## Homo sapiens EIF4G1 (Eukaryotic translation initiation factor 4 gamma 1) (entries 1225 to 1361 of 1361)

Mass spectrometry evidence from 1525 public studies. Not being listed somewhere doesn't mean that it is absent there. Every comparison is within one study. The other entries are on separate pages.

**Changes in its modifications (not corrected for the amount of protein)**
- S1185 phosphorylation (Q04637): human retinal pigment epithelial cells | USP7 inhibitor (4 h) vs untreated | 1.5-fold higher (n=2)
- S1185 phosphorylation (Q04637): differentiated human SGBS adipocytes at day 12 | 2 µM rosiglitazone vs solvent control | 1.8-fold higher (n=4)
- S1185 phosphorylation (Q04637): human SH-SY5Y neuroblastoma cells stably expressing TrkA | trametinib plus gefitinib pretreatment vs no inhibitor, both stimulated with NGF for 45 min | 2.8-fold lower (n=3)
- S1185 phosphorylation (Q04637): CMAS knockout THP-1 macrophages stimulated with LPS | lipid-tethered Siglec-9 glycopolypeptide vs vehicle, both with LPS for 5 min | 1.6-fold higher (n=3)
- S1187 phosphorylation (Q04637): human coronary artery endothelial cells in culture | VEGFA (5 min) vs untreated | 2.1-fold higher (n=4)
- S1187 phosphorylation (Q04637): human HMEC-1 microvascular endothelial cells | cardiac progenitor cell EVs (30 min) vs PBS | 1.7-fold higher (n=3)
- S1187 phosphorylation (Q04637): human HMEC-1 microvascular endothelial cells | calcium ionophore-derived EVs (30 min) vs PBS | 8.9-fold lower (n=3)
- S1187 phosphorylation (Q04637): human retinal pigment epithelial cells | USP7 inhibitor (2 h) vs untreated | 1.4-fold higher (n=3)
- S1187 phosphorylation (Q04637): human retinal pigment epithelial cells | USP7 inhibitor (4 h) vs untreated | 1.4-fold higher (n=2)
- S1187 phosphorylation (Q04637): human RPE1 epithelial cells | DYRK1B-SFB overexpression (doxycycline, 36 h) vs DYRK1B control line | 1.5-fold lower (n=2)
- S1194 phosphorylation (Q04637): human A549 cells | HBSS starvation (1 h) vs fed DMEM | 2.2-fold lower (n=6)
- S1194 phosphorylation (Q04637): human BL-2 Burkitt lymphoma cells | 30 min anti-IgM stimulation vs unstimulated, both with DMSO solvent | 1.4-fold lower (n=2)
- S1194 phosphorylation (Q04637): human BL-2 Burkitt lymphoma cells | rapamycin vs DMSO, both with anti-IgM | 1.7-fold lower (n=2)
- S1194 phosphorylation (Q04637): human NCI-H358 lung cancer cells | MRTX1257 (24 h) vs DMSO | 1.5-fold lower (n=4)
- S1194 phosphorylation (Q04637): human foreskin fibroblast HFF-1 cells | monkeypox virus infection (24 h) vs mock | 3-fold lower (n=5)
- S1194 phosphorylation (Q04637): human MIA PaCa-2 pancreatic cancer cells | MRTX1257 (24 h) vs DMSO | 1.8-fold lower (n=4)
- S1194 phosphorylation (Q04637): human retinal pigment epithelial cells | okadaic acid vs untreated | 1.9-fold higher (n=3)
- S1194 phosphorylation (Q04637): human SW837 colorectal cancer cells | MRTX1257 (24 h) vs DMSO | 1.4-fold lower (n=4)
- S1199 phosphorylation (Q04637): human A549 cells | HBSS starvation (1 h) vs fed DMEM | 2.1-fold lower (n=6)
- S1209 phosphorylation (Q04637): human 59M ovarian cancer cells | CT45 siRNA vs control siRNA, untreated | 2.3-fold lower (n=4)
- S1209 phosphorylation (Q04637): human 59M ovarian cancer cells | CT45 siRNA vs control siRNA, carboplatin | 3.8-fold lower (n=4)
- S1209 phosphorylation (Q04637): human A549 cells | HBSS starvation (1 h) vs fed DMEM | 3.6-fold higher (n=6)
- S1209 phosphorylation (Q04637): human A549 cells | rapamycin (1 h) vs untreated in DMEM | 2.4-fold higher (n=6)
- S1209 phosphorylation (Q04637): human D425 medulloblastoma cells | Prostetin (250 nM, 1 h) vs DMSO, both stimulated with bFGF | 1.6-fold lower (n=3)
- S1209 phosphorylation (Q04637): human NCI-H358 lung cancer cells | MRTX1257 (24 h) vs DMSO | 1.5-fold higher (n=4)
- S1209 phosphorylation (Q04637): human HCT116 cells | Salmonella infection (30 min) vs uninfected | 2.1-fold higher (n=3)
- S1209 phosphorylation (Q04637): human HCT116 cells | Salmonella infection (2 h) vs uninfected | 1.6-fold higher (n=3)
- S1209 phosphorylation (Q04637): human foreskin fibroblast HFF-1 cells | monkeypox virus infection (12 h) vs mock | 1.6-fold lower (n=5)
- S1209 phosphorylation (Q04637): human foreskin fibroblast HFF-1 cells | monkeypox virus infection (24 h) vs mock | 3.4-fold lower (n=5)
- S1209 phosphorylation (Q04637): human HMEC-1 microvascular endothelial cells | cardiac progenitor cell EVs (30 min) vs PBS | 1.6-fold lower (n=3)
- S1209 phosphorylation (Q04637): human OE19 oesophageal adenocarcinoma cells | lapatinib (24 h) vs DMSO | 1.7-fold higher (n=3)
- S1209 phosphorylation (Q04637): human PANC-1 pancreatic carcinoma cells | vvDD-IL2 vaccinia virus infection vs mock | 1.4-fold lower (n=4)
- S1209 phosphorylation (Q04637): human retinal pigment epithelial cells | okadaic acid vs untreated | 1.6-fold higher (n=3)
- S1209 phosphorylation (Q04637): differentiated human SGBS adipocytes at day 12 | 2 µM rosiglitazone vs solvent control | 18-fold higher (n=4)
- S1209 phosphorylation (Q04637): differentiated human SGBS adipocytes at day 12 vs human SGBS preadipocytes | differentiated adipocytes (solvent) vs preadipocytes | 3.5-fold lower (n=4)
- S1209 phosphorylation (Q04637): human pluripotent stem cells differentiating into cerebral organoids | 4 days vs 0 min of differentiation | 1.5-fold higher (n=4)
- S1209 phosphorylation (Q04637): human pluripotent stem cells differentiating into cerebral organoids | 8 days vs 0 min of differentiation | 1.9-fold higher (n=4)
- S1209 phosphorylation (Q04637): human SW837 colorectal cancer cells | MRTX1257 (72 h) vs DMSO | 1.5-fold lower (n=4)
- S1209 phosphorylation (Q04637): human T24 bladder cancer cells | hypoxia and glucose deprivation vs normoxia and glucose-replete | 1.8-fold lower (n=3)
- S1209 phosphorylation (Q04637): CMAS knockout THP-1 macrophages stimulated with LPS | lipid-tethered Siglec-9 glycopolypeptide vs vehicle, both with LPS for 5 min | 1.4-fold higher (n=3)
- S1209 phosphorylation (Q04637): human U251 glioblastoma cells | 10 µM ALGERNON (72 h) vs untreated | 2.8-fold lower (n=4)
- S1231 phosphorylation (Q04637): human 5637 bladder cancer cells | hypoxia and glucose deprivation vs normoxia and glucose-replete | 3-fold lower (n=3)
- S1231 phosphorylation (Q04637): human BL-2 Burkitt lymphoma cells | 30 min anti-IgM stimulation vs unstimulated, both with DMSO solvent | 2.2-fold higher (n=2)
- S1231 phosphorylation (Q04637): washed blood platelets from healthy adult volunteers | CRP-XL (10 µg/ml, 5 min) vs resting | 2-fold higher (n=5)
- S1231 phosphorylation (Q04637): human BT-474 cells | 10% serum (10 min) vs untreated | 1.7-fold higher (n=4)
- S1231 phosphorylation (Q04637): human cardiac myocytes (HCM) in culture | 10% serum (10 min) vs untreated | 1.7-fold higher (n=4)
- S1231 phosphorylation (Q04637): human coronary artery endothelial cells in culture | VEGFA (15 min) vs untreated | 3.7-fold higher (n=4)
- S1231 phosphorylation (Q04637): human DLD-1 cells | 10% serum (10 min) vs untreated | 2-fold higher (n=4)
- S1231 phosphorylation (Q04637): human H1944 lung adenocarcinoma cells grown after hormone deprivation | hydrocortisone (2.75 µM, 48 h) vs vehicle | 2.7-fold lower (n=3)
- S1231 phosphorylation (Q04637): human NCI-H358 lung cancer cells | MRTX1257 (24 h) vs DMSO | 2.2-fold lower (n=4)
- S1231 phosphorylation (Q04637): human NCI-H358 lung cancer cells | MRTX1257 (72 h) vs DMSO | 1.5-fold lower (n=4)
- S1231 phosphorylation (Q04637): human HaCaT cells | 10% serum (10 min) vs untreated | 1.8-fold higher (n=4)
- S1231 phosphorylation (Q04637): human HCT116 cells | Salmonella infection (30 min) vs uninfected | 2-fold lower (n=3)
- S1231 phosphorylation (Q04637): human HCT116 cells | Salmonella infection (2 h) vs uninfected | 1.9-fold lower (n=3)
- S1231 phosphorylation (Q04637): human Jurkat T cells | activation for 15 min vs unstimulated | 2.4-fold higher (n=3)
- S1231 phosphorylation (Q04637): human Jurkat T cells | activation for 6 h vs unstimulated | 2.6-fold higher (n=3)
- S1231 phosphorylation (Q04637): human Jurkat T cells | activation for 18 h vs unstimulated | 2.9-fold higher (n=3)
- S1231 phosphorylation (Q04637): human MCF-7 breast cancer cells | FGF4 (1 h) vs untreated | 2.2-fold higher (n=3)
- S1231 phosphorylation (Q04637): human MDA-MB-231 breast cancer cells | 500 nM HSND80 (4 h) vs DMSO | 1.8-fold lower (n=4)
- S1231 phosphorylation (Q04637): human MIA PaCa-2 pancreatic cancer cells | MRTX1257 (24 h) vs DMSO | 2.5-fold lower (n=4)
- S1231 phosphorylation (Q04637): human OVCAR5 ovarian cancer cells | cisplatin for 24 h vs untreated, V5 control cells | 1.7-fold lower (n=4)
- S1231 phosphorylation (Q04637): human OVCAR5 ovarian cancer cells | cisplatin for 24 h vs untreated, V5-CT45 cells | 2.3-fold lower (n=4)
- S1231 phosphorylation (Q04637): human OVCAR-8 ovarian cancer cells | brigatinib (2.5 µM, 24 h) vs untreated | 1.3-fold lower (n=3)
- S1231 phosphorylation (Q04637): human retinal pigment epithelial cells | USP7 inhibitor (2 h) vs untreated | 1.4-fold higher (n=3)
- S1231 phosphorylation (Q04637): human retinal pigment epithelial cells | USP7 inhibitor (4 h) vs untreated | 1.4-fold higher (n=2)
- S1231 phosphorylation (Q04637): human retinal pigment epithelial cells | okadaic acid vs untreated | 1.9-fold higher (n=3)
- S1231 phosphorylation (Q04637): human RPE1 epithelial cells | DYRK1B-SFB overexpression (doxycycline, 36 h) vs DYRK1B control line | 1.6-fold lower (n=2)
- S1231 phosphorylation (Q04637): differentiated human SGBS adipocytes at day 12 | 2 µM rosiglitazone vs solvent control | 3.6-fold higher (n=4)
- S1231 phosphorylation (Q04637): differentiated human SGBS adipocytes at day 12 vs human SGBS preadipocytes | differentiated adipocytes (solvent) vs preadipocytes | 5.8-fold lower (n=4)
- S1231 phosphorylation (Q04637): human SH-SY5Y neuroblastoma cells stably expressing TrkB | trametinib pretreatment vs no inhibitor, both stimulated with BDNF for 45 min | 3.6-fold lower (n=3)
- S1231 phosphorylation (Q04637): human SH-SY5Y neuroblastoma cells stably expressing TrkB | trametinib plus gefitinib pretreatment vs no inhibitor, both stimulated with BDNF for 45 min | 4-fold lower (n=3)
- S1231 phosphorylation (Q04637): human skin-derived mast cells cultured from skin | SCF (8 min) vs untreated | 3-fold higher (n=3)
- S1231 phosphorylation (Q04637): human skin-derived mast cells cultured from skin | SCF (30 min) vs untreated | 20-fold higher (n=3)
- S1231 phosphorylation (Q04637): human skin-derived mast cells cultured from foreskin tissue | SCF (8 min) vs untreated | 12-fold higher (n=3)
- S1231 phosphorylation (Q04637): human skin-derived mast cells cultured from foreskin tissue | SCF (30 min) vs untreated | 20-fold higher (n=3)
- S1231 phosphorylation (Q04637): human pluripotent stem cells differentiating into cerebral organoids | 4 days vs 0 min of differentiation | 1.6-fold lower (n=4)
- S1231 phosphorylation (Q04637): human pluripotent stem cells differentiating into cerebral organoids | 8 days vs 0 min of differentiation | 1.7-fold lower (n=4)
- S1231 phosphorylation (Q04637): human SW-480 colorectal adenocarcinoma cells | LB-100 (4 µM, 12 h) vs untreated | 1.9-fold higher (n=4)
- S1231 phosphorylation (Q04637): human SW837 colorectal cancer cells | MRTX1257 (24 h) vs DMSO | 1.7-fold lower (n=4)
- S1231 phosphorylation (Q04637): human T24 bladder cancer cells | hypoxia and glucose deprivation vs normoxia and glucose-replete | 1.8-fold lower (n=3)
- S1231 phosphorylation (Q04637): CMAS knockout THP-1 macrophages stimulated with LPS | lipid-tethered Siglec-9 glycopolypeptide vs vehicle, both with LPS for 5 min | 1.5-fold higher (n=3)
- S1231 phosphorylation (Q04637): human U251 glioblastoma cells | 10 µM ALGERNON (72 h) vs untreated | 1.7-fold higher (n=4)
- S1231 phosphorylation (Q04637): human WM239a melanoma cells stably expressing BRAF V600E | trametinib (1 µM, 2 h) vs DMSO | 2.9-fold lower (n=4)
- S1238 phosphorylation (Q04637): human NCI-H358 lung cancer cells | MRTX1257 (24 h) vs DMSO | 1.7-fold higher (n=4)
- S1238 phosphorylation (Q04637): human MIA PaCa-2 pancreatic cancer cells | MRTX1257 (24 h) vs DMSO | 1.4-fold higher (n=4)
- S1238 phosphorylation (Q04637): human OE19 oesophageal adenocarcinoma cells | lapatinib (24 h) vs DMSO | 2-fold higher (n=3)
- S1238 phosphorylation (Q04637): human retinal pigment epithelial cells | USP7 inhibitor (2 h) vs untreated | 1.9-fold higher (n=3)
- S1238 phosphorylation (Q04637): human retinal pigment epithelial cells | USP7 inhibitor (4 h) vs untreated | 2.5-fold higher (n=2)
- S1238 phosphorylation (Q04637): human retinal pigment epithelial cells | okadaic acid vs untreated | 1.7-fold lower (n=3)
- S1238 phosphorylation (Q04637): human pluripotent stem cells differentiating into cerebral organoids | 4 days vs 0 min of differentiation | 1.7-fold higher (n=4)
- S1238 phosphorylation (Q04637): human pluripotent stem cells differentiating into cerebral organoids | 8 days vs 0 min of differentiation | 2.1-fold higher (n=4)
- S1596 phosphorylation (Q04637): human HMEC-1 microvascular endothelial cells | cardiac progenitor cell EVs (30 min) vs PBS | 1.8-fold lower (n=3)
- S1596 phosphorylation (Q04637): human PANC-1 pancreatic carcinoma cells | vvDD-IL2 vaccinia virus infection vs mock | 1.4-fold lower (n=4)
- S1596 phosphorylation (Q04637): human pluripotent stem cells differentiating into cerebral organoids | 8 days vs 0 min of differentiation | 1.3-fold lower (n=4)
- S204 phosphorylation (Q04637): human A549 cells | HBSS starvation (1 h) vs fed DMEM | 2-fold lower (n=6)
- S314 phosphorylation (Q04637): human OVCAR5 ovarian cancer cells | cisplatin for 24 h vs untreated, V5-CT45 cells | 3.7-fold lower (n=4)
- S704 phosphorylation (Q04637): human BL-2 Burkitt lymphoma cells | 30 min anti-IgM stimulation vs unstimulated, both with DMSO solvent | 1.5-fold lower (n=2)
- S704 phosphorylation (Q04637): human BL-2 Burkitt lymphoma cells | rapamycin vs DMSO, both with anti-IgM | 3.5-fold higher (n=2)
- S704 phosphorylation (Q04637): human D425 medulloblastoma cells | Prostetin (250 nM, 1 h) vs DMSO, both stimulated with bFGF | 1.7-fold lower (n=3)
- S704 phosphorylation (Q04637): human MIA PaCa-2 pancreatic cancer cells | MRTX1257 (24 h) vs DMSO | 1.9-fold higher (n=4)
- S704 phosphorylation (Q04637): human pluripotent stem cells differentiating into cerebral organoids | 4 days vs 0 min of differentiation | 2.1-fold higher (n=4)
- S704 phosphorylation (Q04637): human pluripotent stem cells differentiating into cerebral organoids | 8 days vs 0 min of differentiation | 3.5-fold higher (n=4)
- S704 phosphorylation (Q04637): human SW837 colorectal cancer cells | MRTX1257 (24 h) vs DMSO | 1.5-fold higher (n=4)
- S704 phosphorylation (Q04637): human U251 glioblastoma cells | 10 µM ALGERNON (72 h) vs untreated | 3.1-fold lower (n=4)
- T1054 phosphorylation (Q04637): human BL-2 Burkitt lymphoma cells | 30 min anti-IgM stimulation vs unstimulated, both with DMSO solvent | 1.7-fold higher (n=2)
- T1054 phosphorylation (Q04637): human ML-1 cells | 10% serum (10 min) vs untreated | 82-fold lower (n=4)
- T1054 phosphorylation (Q04637): human retinal pigment epithelial cells | USP7 inhibitor (4 h) vs untreated | 1.5-fold higher (n=2)
- T1054 phosphorylation (Q04637): human retinal pigment epithelial cells | okadaic acid vs untreated | 7.4-fold higher (n=3)
- T1073 phosphorylation (Q04637): human retinal pigment epithelial cells | USP7 inhibitor (4 h) vs untreated | 1.5-fold higher (n=2)
- T1073 phosphorylation (Q04637): human retinal pigment epithelial cells | okadaic acid vs untreated | 1.5-fold higher (n=3)
- T1211 phosphorylation (Q04637): human BL-2 Burkitt lymphoma cells | rapamycin vs DMSO, both with anti-IgM | 2.9-fold higher (n=2)
- T1211 phosphorylation (Q04637): human NCI-H358 lung cancer cells | MRTX1257 (24 h) vs DMSO | 1.8-fold higher (n=4)
- T1211 phosphorylation (Q04637): human retinal pigment epithelial cells | okadaic acid vs untreated | 1.5-fold higher (n=3)
- T1211 phosphorylation (Q04637): human pluripotent stem cells differentiating into cerebral organoids | 4 days vs 0 min of differentiation | 1.9-fold higher (n=4)
- T1211 phosphorylation (Q04637): human pluripotent stem cells differentiating into cerebral organoids | 8 days vs 0 min of differentiation | 2.1-fold higher (n=4)
- T1211 phosphorylation (Q04637): human SW837 colorectal cancer cells | MRTX1257 (24 h) vs DMSO | 1.4-fold higher (n=4)
- T1211 phosphorylation (Q04637): human SW837 colorectal cancer cells | MRTX1257 (72 h) vs DMSO | 1.5-fold lower (n=4)
- T1211 phosphorylation (Q04637): CMAS knockout THP-1 macrophages stimulated with LPS | lipid-tethered Siglec-9 glycopolypeptide vs vehicle, both with LPS for 5 min | 1.4-fold higher (n=3)
- T205 phosphorylation (Q04637): human 5637 bladder cancer cells | hypoxia and glucose deprivation vs normoxia and glucose-replete | 1.9-fold lower (n=3)
- T205 phosphorylation (Q04637): human A549 cells | HBSS starvation (1 h) vs fed DMEM | 2.4-fold lower (n=6)
- T205 phosphorylation (Q04637): human A549-ACE2 cells | SARS-CoV-2 infection (24 h) vs mock | 1.6-fold lower (n=3)
- T205 phosphorylation (Q04637): human DLD-1 cells | 10% serum (10 min) vs untreated | 420-fold lower (n=4)
- T205 phosphorylation (Q04637): human HMEC-1 microvascular endothelial cells | calcium ionophore-derived EVs (30 min) vs PBS | 2.3-fold lower (n=3)
- T205 phosphorylation (Q04637): human MCF-7 breast cancer cells | FGF4 (1 h) vs untreated | 1.8-fold lower (n=3)
- T205 phosphorylation (Q04637): human pluripotent stem cells differentiating into cerebral organoids | 4 days vs 0 min of differentiation | 1.4-fold lower (n=4)
- T205 phosphorylation (Q04637): human pluripotent stem cells differentiating into cerebral organoids | 8 days vs 0 min of differentiation | 1.4-fold lower (n=4)
- T207 phosphorylation (Q04637): human 59M ovarian cancer cells | CT45 siRNA vs control siRNA, untreated | 2.6-fold higher (n=4)
- T207 phosphorylation (Q04637): human 59M ovarian cancer cells | CT45 siRNA vs control siRNA, carboplatin | 2.4-fold higher (n=4)
- T207 phosphorylation (Q04637): human A549 cells | HBSS starvation (1 h) vs fed DMEM | 1.8-fold lower (n=6)
- T207 phosphorylation (Q04637): human DLD-1 cells | 10% serum (10 min) vs untreated | 280-fold lower (n=4)
- T207 phosphorylation (Q04637): human foreskin fibroblast HFF-1 cells | monkeypox virus infection (24 h) vs mock | quantified only in mock 24 h (n=5)
- T207 phosphorylation (Q04637): human pluripotent stem cells differentiating into cerebral organoids | 4 days vs 0 min of differentiation | 1.3-fold lower (n=4)
- T207 phosphorylation (Q04637): human pluripotent stem cells differentiating into cerebral organoids | 8 days vs 0 min of differentiation | 1.3-fold lower (n=4)
- T647 phosphorylation (Q04637): human MIA PaCa-2 pancreatic cancer cells | MRTX1257 (24 h) vs DMSO | 2.6-fold lower (n=4)
- T647 phosphorylation (Q04637): human SW-480 colorectal adenocarcinoma cells | LB-100 (4 µM, 12 h) vs untreated | 4.3-fold higher (n=4)
- T647 phosphorylation (Q04637): human SW837 colorectal cancer cells | MRTX1257 (72 h) vs DMSO | 1.5-fold lower (n=4)
- T757 phosphorylation (Q04637): human BL-2 Burkitt lymphoma cells | 30 min anti-IgM stimulation vs unstimulated, both with DMSO solvent | 1.7-fold higher (n=2)